## Negative-mode lipid profile of human plasma after recovery from mild COVID-19

Fasting plasma was collected from adults who had fully recovered from mild acute COVID-19. Lipids were extracted with methanol/ethanol and analysed by reversed-phase liquid chromatography with negative-mode electrospray mass spectrometry. This mode favours free fatty acids, acidic lipids such as phosphatidylinositols and phosphatidylserines, and ceramides.

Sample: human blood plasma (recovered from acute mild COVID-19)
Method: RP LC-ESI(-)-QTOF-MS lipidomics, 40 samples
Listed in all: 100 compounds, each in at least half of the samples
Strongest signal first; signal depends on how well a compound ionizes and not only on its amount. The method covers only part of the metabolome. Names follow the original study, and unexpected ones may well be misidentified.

| rank | name |
| --- | --- |
| 1 | FA 18:1 |
| 2 | FA 18:2 |
| 3 | FA 18:0 |
| 4 | PI 18:0_20:4 |
| 5 | FA 14:0 |
| 6 | FA 22:6 |
| 7 | FA 18:3 |
| 8 | PS 22:0_18:2 |
| 9 | FA 20:4 |
| 10 | Cer 18:1;O2/24:1 |
| 11 | Cer 18:2;O2/24:0 |
| 12 | FA 20:1 |
| 13 | PI 18:0_18:1 |
| 14 | PS 24:0_18:2 |
| 15 | Cer 18:0;O2/24:1 |
| 16 | FA 17:0 |
| 17 | PI 18:1_18:1 |
| 18 | PI 18:0_18:2 |
| 19 | FA 20:2 |
| 20 | Cer 18:1;O2/22:0 |
| 21 | Cer 18:1;O2/22:1 |
| 22 | Cer 18:2;O2/22:0 |
| 23 | FA 17:1 |
| 24 | FA 26:0 |
| 25 | PI 18:0_20:3 |
| 26 | Cer 18:1;O2/16:0 |
| 27 | Cer 18:1;O2/23:1 |
| 28 | FA 24:1 |
| 29 | FA 20:3 |
| 30 | Cer 18:2;O2/23:0 |
| 31 | FA 24:0 |
| 32 | FA 25:0 |
| 33 | FA 14:1 |
| 34 | PI 16:0_18:1 |
| 35 | PS 20:0_20:4 |
| 36 | Cer 18:1;O2/23:0 |
| 37 | PI 16:0_20:4 |
| 38 | FA 22:5 |
| 39 | FA 23:0 |
| 40 | FA 22:4 |
| 41 | FA 20:0 |
| 42 | FA 22:0 |
| 43 | PI 16:0_18:2 |
| 44 | HexCer 20:2;O2/22:0 |
| 45 | FA 19:1 |
| 46 | PE 18:0/20:4 |
| 47 | FA 20:5 |
| 48 | Cer 18:1;O2/20:0 |
| 49 | Cer 18:1;O2/25:1 |
| 50 | Cer 18:1;O2/25:0 |
| 51 | PI 18:0_22:6 |
| 52 | FA 15:0 |
| 53 | PI 18:1_20:4 |
| 54 | FA 16:2 |
| 55 | PI 16:0_22:5 |
| 56 | PI 18:1/18:2 |
| 57 | PI 16:0_20:3 |
| 58 | Cer 18:1;O2/18:0 |
| 59 | Cer 18:1;O2/16:1 |
| 60 | PS 20:4_21:2 |
| 61 | LPI 20:4 |
| 62 | LPI 18:0 |
| 63 | HexCer 18:1;O2/16:0 |
| 64 | FA 22:1 |
| 65 | HexCer 18:1;O2/24:0 |
| 66 | HexCer 18:1;O2/22:0 |
| 67 | PC O-34:2 or PC P-34:1 |
| 68 | FA 16:3 |
| 69 | PC O-37:9 or PC P-37:8 |
| 70 | PS 18:2_21:2 |
| 71 | PI 16:0_22:6 |
| 72 | PI 18:0_22:5 |
| 73 | PC 37:6 |
| 74 | PE 18:0/22:6 |
| 75 | Cer 18:1;O2/20:1 |
| 76 | FA 19:0 |
| 77 | HexCer 18:1;O2/23:0 |
| 78 | Cer 18:0;O2/22:0 |
| 79 | LPI 18:2 |
| 80 | LPI 18:1 |
| 81 | PE 16:0/22:5 |
| 82 | Cer 18:0;O2/24:0 |
| 83 | PC 33:3 |
| 84 | PE 18:1/18:2 |
| 85 | LPC O-16:1 |
| 86 | LPC O-16:0 |
| 87 | LPC O-18:1 |
| 88 | DG 16:0_20:4 |
| 89 | Cer 18:0;O2/23:0 |
| 90 | PI 16:0_16:1 |
| 91 | LPI 20:3 |
| 92 | Cer 18:0;O2/16:0 |
| 93 | LPE O-16:1 |
| 94 | PS 18:1_21:2 |
| 95 | Cer 20:1;O2/24:0 |
| 96 | PE 18:0/20:3 |
| 97 | LPE 0:0/20:4 |
| 98 | Cer 18:0;O2/25:0 |
| 99 | LPE O-18:2 |
| 100 | DG 18:2_18:3 |

Oleic, linoleic and stearic acids are the strongest free fatty acid signals, which matches the main non-esterified fatty acids of human plasma. Below them come phosphatidylinositol 18:0_20:4 and very-long-chain ceramides such as Cer 18:1;O2/24:1 and Cer 18:2;O2/24:0.